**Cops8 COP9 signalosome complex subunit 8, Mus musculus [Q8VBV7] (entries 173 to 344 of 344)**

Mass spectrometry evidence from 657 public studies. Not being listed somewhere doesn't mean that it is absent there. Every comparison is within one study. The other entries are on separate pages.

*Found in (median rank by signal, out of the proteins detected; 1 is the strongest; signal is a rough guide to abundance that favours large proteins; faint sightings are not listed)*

- Hoxb8-derived macrophages; no. 1900 of 5100 (2 studies, 1800 to 2100)
- activated B cells; no. 2400 of 7800 (2 studies, 1900 to 2900)
- Ba/F3 cells; no. 1900 of 4900 (3 studies, 1200 to 2300)
- lung; no. 2100 of 5800 (17 studies, middle half 1800 to 2400)
- MEF cells; no. 2000 of 5100 (1 study)
- macrophages; no. 2000 of 5500 (2 studies, 1800 to 2200)
- kidney; no. 2100 of 5800 (18 studies, middle half 1900 to 2600)
- cecal submucosal edema; no. 1300 of 2100 (1 study)
- small intestine; no. 2300 of 6900 (1 study)
- hepatocytes; no. 2000 of 5300 (2 studies, 750 to 3300)
- stomach; no. 2400 of 7700 (3 studies, 1800 to 2500)
- triceps brachii muscle; no. 1200 of 2000 (1 study)
- muscle stem cells; no. 2100 of 5900 (2 studies, 2100 to 2200)
- leukemia stem cells; no. 2200 of 6100 (2 studies, 2100 to 2300)
- pancreatic epithelial cells; no. 2100 of 5400 (1 study)
- RIL-175 cells; no. 1200 of 1900 (1 study)
- KPK cells; no. 1700 of 3700 (1 study)
- cortical neurons (Mus musculus with West Nile virus); no. 2000 of 4800 (1 study)
- gonadal adipose tissue; no. 2300 of 6400 (1 study)
- Purkinje cells; no. 1500 of 2600 (1 study)
- splenic CD4+ T cells; no. 1200 of 1700 (1 study)
- aorta; no. 1900 of 4400 (3 studies, 1400 to 2200)
- heart left ventricle; no. 1900 of 4200 (3 studies, 1400 to 2100)
- alveolar macrophages; no. 1900 of 4000 (1 study)
- left atrium; no. 2200 of 5500 (1 study)
- right ventricle; no. 2100 of 4900 (3 studies, 1400 to 2900)
- midbrain; no. 2100 of 5100 (1 study)
- bone marrow-derived macrophages; no. 2300 of 6200 (8 studies, middle half 1600 to 3400)
- primary myoblasts; no. 2100 of 5000 (2 studies, 1800 to 2500)
- liver; no. 2100 of 5100 (70 studies, middle half 1700 to 2700)
- Th17 cells; no. 2000 of 4600 (2 studies, 1300 to 2700)
- γδT17 cells; no. 2300 of 6100 (1 study)
- cultured microglia; no. 2500 of 7000 (1 study)
- prefrontal cortex; no. 2400 of 6200 (3 studies, 1600 to 3500)
- cancer-associated fibroblasts; no. 2200 of 5500 (1 study)
- AML cells; no. 2300 of 5600 (1 study)
- distal colon; no. 2400 of 6000 (1 study)
- right atrium; no. 2300 of 5500 (1 study)
- mixed forebrain culture; no. 1800 of 3300 (1 study)
- induced regulatory T cells; no. 1900 of 3800 (1 study)
- Paneth cells; no. 2100 of 4600 (1 study)
- jejunum; no. 2300 of 5400 (3 studies, 1900 to 2600)
- intestinal epithelial cells; no. 2700 of 7300 (1 study)
- brain endothelial cells; no. 2300 of 5500 (3 studies, 930 to 2400)
- bone marrow-derived dendritic cells (Mus musculus with Murine coronavirus); no. 1600 of 2600 (1 study)
- C2C12 cells; no. 2400 of 6100 (2 studies, 850 to 4000)
- fetal liver HSPCs; no. 1900 of 3800 (1 study)
- saliva; no. 1600 of 2700 (1 study)
- germinal vesicle oocytes; no. 2000 of 3800 (2 studies, 320 to 3600)
- adipose tissue; no. 2600 of 6500 (1 study)
- MIN6 cells; no. 2400 of 5600 (2 studies, 1400 to 3400)
- lung fibroblasts; no. 2700 of 7100 (1 study)
- kidney medullary cells; no. 2100 of 4200 (1 study)
- proximal colon; no. 2500 of 5900 (1 study)
- Paneth cells (Mus musculus with Salmonella enterica); no. 2200 of 4600 (1 study)
- ventral tegmental area; no. 1900 of 3200 (1 study)
- B16 cells; no. 2500 of 5600 (1 study)
- cortico-hippocampal neurons; no. 2000 of 3800 (1 study)
- Hoxb8-derived neutrophils; no. 2100 of 3900 (1 study)
- osteoclasts; no. 2000 of 3400 (1 study)
- liver sinusoidal endothelial cells; no. 2700 of 6500 (1 study)
- colon epithelial cells; no. 2500 of 5800 (2 studies, 1300 to 3800)
- cardiomyocytes; no. 2600 of 5800 (2 studies, 2200 to 2900)
- bone marrow-derived dendritic cells; no. 1800 of 2900 (2 studies, 1600 to 2000)
- KP-1 cells; no. 2000 of 3600 (1 study)
- intestinal organoids; no. 2300 of 4600 (3 studies, 1700 to 2800)
- spinal cord macrophages; no. 3200 of 8400 (1 study)
- skin; no. 1800 of 2700 (3 studies, 1400 to 2800)
- kidney tubules; no. 2900 of 6600 (1 study)
- ileum; no. 2800 of 6100 (1 study)
- blood progenitor cells; no. 3200 of 8300 (1 study)
- forearm bone; no. 2900 of 6400 (1 study)
- paw skin; no. 3000 of 6900 (2 studies, 2700 to 3200)
- cecum; no. 2300 of 4200 (1 study)
- NSC-34 cells; no. 2900 of 6300 (1 study)
- cortical astrocytes; no. 2900 of 6500 (1 study)
- Y1 cells; no. 2100 of 3400 (1 study)
- LLC cells; no. 2700 of 5500 (1 study)
- subcutaneous adipose tissue; no. 2900 of 6200 (2 studies, 1500 to 4300)
- sublingual gland; no. 2300 of 3900 (1 study)
- N9 microglia; no. 3000 of 6300 (1 study)
- submandibular gland; no. 2300 of 3900 (1 study)
- lung neutrophils; no. 2500 of 4200 (1 study)
- naive CD4+ T cells; no. 2100 of 3100 (1 study)
- B16-F10 cells; no. 3300 of 7400 (1 study)
- synovial fluid cells; no. 2200 of 3100 (1 study)
- bone marrow neutrophils; no. 2300 of 3700 (2 studies, 2200 to 2500)
- colon epithelium (Mus musculus with Citrobacter rodentium); no. 3100 of 6300 (1 study)
- B cells; no. 3000 of 6000 (1 study)
- reprogrammed hepatocytes; no. 2400 of 3800 (1 study)
- pelvis; no. 3000 of 6100 (1 study)
- femur; no. 3100 of 6200 (1 study)
- liver-recruited macrophages; no. 2700 of 4600 (1 study)
- sperm; no. 2700 of 4600 (2 studies, 2600 to 2800)
- lymph node T cells; no. 3400 of 7000 (1 study)
- circle of Willis; no. 2600 of 4000 (1 study)
- spleen B cells; no. 3000 of 5300 (1 study)
- activated CD4+ T cells; no. 2800 of 4800 (1 study)
- peritoneal mast cells; no. 2800 of 4700 (1 study)
- Th2 cells; no. 3500 of 7200 (2 studies, 3200 to 3700)
- preosteoclasts; no. 3100 of 5600 (1 study)
- visceral adipose tissue; no. 3300 of 6300 (2 studies, 2600 to 4100)
- spinal cord neural stem cells; no. 3100 of 5400 (1 study)
- peritoneal exudate cells; no. 3000 of 4700 (1 study)
- T-cell blasts; no. 2800 of 4100 (1 study)
- calvaria; no. 3000 of 4600 (1 study)
- diaphragm; no. 3500 of 6100 (1 study)
- ML-1 cells; no. 4200 of 7100 (1 study)
- embryo head; no. 4600 of 7400 (1 study)

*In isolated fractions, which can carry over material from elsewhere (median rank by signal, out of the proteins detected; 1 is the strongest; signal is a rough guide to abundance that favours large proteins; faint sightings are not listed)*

- kidney, nuclear extract; no. 800 of 7200 (1 study)
- liver, membranes; no. 610 of 3500 (1 study)
- hippocampus, cytosol; no. 920 of 7800 (1 study)
- cancer-associated fibroblasts, culture medium; no. 610 of 3400 (1 study)
- cortical neuron neurites, neurites; no. 740 of 4500 (1 study)
- cerebral cortex, cytosol; no. 1000 of 8200 (1 study)
- lung, nuclear extract; no. 1000 of 7400 (1 study)
- cortical neurons, membranes; no. 580 of 2100 (1 study)
- bone marrow, cytoplasm; no. 1200 of 7300 (1 study)
- liver, nuclear extract; no. 1200 of 6500 (1 study)
- E0771 LM2 cells, plasma membrane; no. 860 of 3300 (1 study)
- cortical neuron soma, soma; no. 1200 of 5800 (1 study)
- embryonic stem cells, nucleus; no. 1000 of 4200 (1 study)
- hippocampus, synaptosomes; no. 1300 of 6600 (2 studies, 880 to 1800)
- bone marrow neutrophils, neutrophil extracellular traps; no. 1300 of 4600 (1 study)
- stem cells, chromatin; no. 1200 of 4300 (1 study)
- bone marrow neutrophils, neutrophil extracellular traps (Mus musculus with SFTS virus); no. 1200 of 4200 (1 study)
- cerebral cortex, synaptosomes; no. 1800 of 8100 (1 study)
- gonadal white adipocytes, culture medium; no. 1700 of 6900 (1 study)
- small intestinal epithelial cells, cytosol; no. 1500 of 4900 (1 study)

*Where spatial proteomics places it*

- cytoplasm; liver

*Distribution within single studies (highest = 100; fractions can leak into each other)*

- thymus 100, spleen 69, lung 48
- late 1-cell embryo 100, late 2-cell embryo 98, MII oocytes 88, 4-cell embryo 85, down to blastocyst 30
- BV-2 cells 100, microglia 82, cultured microglia 26
- skeletal muscle 100, brain 98, heart 74, large intestine 64, down to bone marrow 18
- dorsal spinal cord 100, sciatic nerve 81, dorsal root ganglion 50, paw skin 24
- fractions of neural stem cells: cytosol 100, whole 55, nucleus 31
- fractions of 4T1 cells: large extracellular vesicles 100, 2800 g pellet 95, small extracellular vesicles 65, blebbisomes 43, down to motile vesicles 15

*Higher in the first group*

- activated vs naive — primary B cells from mouse lymph nodes — 1.6-fold (n=3)
- heterozygous Chchd10 mutant knock-in vs wild type — heart tissue of mice — 1.4-fold (n=4)
- Lrrc58 siRNA A vs scramble siRNA — primary hepatocytes isolated from mouse liver, cultured — 1.3-fold (n=5)
- Lrrc58 siRNA B vs scramble siRNA — primary hepatocytes isolated from mouse liver, cultured — 1.4-fold (n=5)
- differentiated enterocyte-like state (Wnt inhibition with IWP-2) vs crypt-like state (Wnt stimulation with CHIR99021) — mini-gut organoids grown from mouse Lgr5+ intestinal stem cells in Matrigel — 1.6-fold (n=3)
- differentiated (Wnt inhibition, IWP-2) vs crypt-like (Wnt stimulation, CHIR99021) — mini-gut organoids grown in Matrigel from mouse Lgr5+ intestinal stem cells — 1.7-fold (n=3)
- hepatocyte-specific Atg7 knockout vs control — cytoplasmic fraction of livers from 3-month-old C57BL/6 mice — 1.5-fold
- 4F mini-oocytes (day 21) vs in vivo fully grown oocytes — oocyte-like cells (mini-oocytes) induced in culture from mouse embryonic stem cells vs fully grown oocytes collected from ovaries of mice — 1.5-fold (n=3)
- postnatal day 15 vs day 10 — oocytes isolated from mouse ovaries — 1.7-fold (n=6)
- smooth muscle-specific LRP1 knockout vs wild type — superior mesenteric artery of 14-week-old mice — quantified only in LRP1 knockout (n=4)

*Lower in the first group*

- rapamycin vs no rapamycin, both with anti-IgM + anti-CD40 + IL-4 — primary B cells from mouse lymph nodes, activated in culture — 1.6-fold (n=3)
- blastocyst vs full-grown oocyte — blastocysts from C57BL/6J female x PWK/PhJ male mice, cultured in vitro from 8-cell embryos vs full-grown oocytes of C57BL/6J female mice — 3.5-fold (n=2)
- Compound 27 Elovl1 inhibitor (7 days) vs vehicle — membrane fraction of bone marrow cells from INR leukemic mice co-cultured with bone marrow endothelial cells — 3-fold (n=3)
- 12 weeks high-fat diet vs chow diet, in wild type — brown adipose tissue of mice — 1.3-fold (n=4)
- CRM12 C. rodentium-attached cells (6 dpi) vs uninfected — EpCAM+ colonic epithelial cells sorted from distal colon of C57BL/6 mice — 1.5-fold (n=3)
- Lonp1 siRNA knockdown (48 h) vs non-targeting siRNA — immortalized mouse embryonic fibroblasts — 1.6-fold (n=3)
- Clpp knockout plus Lonp1 knockdown vs control — immortalized mouse embryonic fibroblasts — 1.5-fold (n=3)
- Elp3 knockout vs control, both with 50 nM rapamycin — mouse EPP2 pancreatic cancer cells with doxycycline-induced Cas9 — 2-fold (n=5)
- day 4 neutrophils vs day 0 progenitors, control cells — neutrophils differentiated from mouse Hoxb8 cells for 4 days vs mouse Hoxb8 cell-derived progenitors, before differentiation — 1.7-fold (n=3)
- osmotic stress (sucrose 450 mosm/L, 24 h) vs control medium, both mock transfected — mouse embryonic fibroblast (MEF) cells — 2.3-fold (n=5)
- osmotic stress (sucrose 450 mosm/L, 24 h) vs control medium, both Bpgm knockdown — mouse embryonic fibroblast (MEF) cells — 2-fold (n=5)
- Ndufs4 knockout vs non-targeting control — allograft tumors of mouse melanoma cells grown in C57BL/6 mice — 1.4-fold (n=4)
- 24 h 2D culture of primary hepatocytes vs whole liver — primary hepatocytes isolated from liver of adult male C57BL/6NTac mice and 2D-cultured vs liver of adult male C57BL/6NTac mice — 1.7-fold (n=8)
- glutamatergic neuron-specific Fbxo7 knockout vs wild type — synaptic membrane fraction from striatum of mice — 2-fold (n=3)

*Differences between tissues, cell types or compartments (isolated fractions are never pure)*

- MoVes vs small EVs — extracellular vesicles from mouse 4T1 breast cancer cells — 3.4-fold lower (n=3)
- MoVes vs large EVs — extracellular vesicles from mouse 4T1 breast cancer cells — 6.8-fold lower (n=3)
- brain capillary fraction vs whole brain lysate — Mus musculus — 3.4-fold lower (n=4)
- isolated brain endothelial cells vs full brain tissue — Mus musculus — 2.1-fold lower (n=4)
- GFP-positive interneurons vs GFP-negative cells, both from sham mice — Mus musculus — 1.5-fold higher (n=6)
- dorsal spinal cord vs dorsal root ganglia — Mus musculus — 2-fold higher (n=6)
- kidney vs brain — Mus musculus — 1.5-fold lower (n=2)
- kidney vs liver, ZT4 — Mus musculus nuclear extract — 1.6-fold higher (n=3)
- nucleus vs whole cell input — mouse neural stem cells — 1.8-fold lower (n=4)
- nucleus vs cytosol — mouse neural stem cells — 3.2-fold lower (n=4)
- pDC vs cDC1 — Mus musculus — 3.1-fold lower (n=4)